Title: Small molecules identified in commercial beer by LC-MS/MS

Commercial beers, brewed from malted barley (Hordeum vulgare) and fermented by yeast, were extracted with ethanol and analysed by reversed-phase liquid chromatography with tandem mass spectrometry in positive ion mode. Compounds were named by matching fragment spectra to reference libraries, so the list covers only a small part of what beer contains.

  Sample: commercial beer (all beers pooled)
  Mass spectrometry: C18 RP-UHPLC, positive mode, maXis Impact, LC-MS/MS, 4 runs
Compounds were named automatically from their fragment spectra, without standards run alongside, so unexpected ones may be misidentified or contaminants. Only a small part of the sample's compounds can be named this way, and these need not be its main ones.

  Glycerophosphocholine	found in 4 of 4 runs
  Tryptophan	found in 4 of 4 runs
  Feruloylputrescine	found in 3 of 4 runs
  Phenylalanine	found in 3 of 4 runs
  pyroGlu-Pro	found in 3 of 4 runs
  Tetrahydroharman-3-carboxylic acid	found in 3 of 4 runs
  Tyrosine	found in 3 of 4 runs

Feruloylputrescine is a hydroxycinnamic acid amide typical of barley and carries over from the grain into beer. Tetrahydroharman-3-carboxylic acid is a beta-carboline that forms when tryptophan condenses with acetaldehyde during fermentation and storage, and pyroGlu-Pro is a dipeptide with a cyclized N-terminal residue that is common in fermented and heated foods.